**Putative membrane or periplasmic protein (PA14_15120) in Pseudomonas aeruginosa**

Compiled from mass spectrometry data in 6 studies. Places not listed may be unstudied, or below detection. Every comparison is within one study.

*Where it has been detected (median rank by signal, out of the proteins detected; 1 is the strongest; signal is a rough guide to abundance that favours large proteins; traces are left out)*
• cultured cells  #840 of 2400 (6 studies, 440 to 1400)
• pellicle biofilm  #1100 of 1800 (1 study)

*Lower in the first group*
• Pseudomonas aeruginosa UCBPP-PA14 cells in MOPS minimal medium; nutrient-replete growth vs 48 h nitrogen starvation: 7-fold (n=4)